Title: Streptomyces coelicolor SCO7271, Ion channel subunit

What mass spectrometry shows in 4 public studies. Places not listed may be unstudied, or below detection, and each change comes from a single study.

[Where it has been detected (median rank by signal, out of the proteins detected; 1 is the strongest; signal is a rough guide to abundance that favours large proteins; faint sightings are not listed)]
* cultured cells | #640 of 1900 (4 studies, 540 to 770)

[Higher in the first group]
* strain 2H1A vs wild type — Streptomyces coelicolor colonies grown on SFM agar — 3.4x (n=3)

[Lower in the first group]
* strain 2H1I vs wild type — Streptomyces coelicolor colonies grown on SFM agar — 11x (n=3)
* strain 8H1B vs wild type — Streptomyces coelicolor colonies grown on SFM agar — quantified only in Wild type (n=3)
* strain 9H1A vs wild type — Streptomyces coelicolor colonies grown on SFM agar — quantified only in Wild type (n=3)
* strain 9H1B vs wild type — Streptomyces coelicolor colonies grown on SFM agar — quantified only in Wild type (n=3)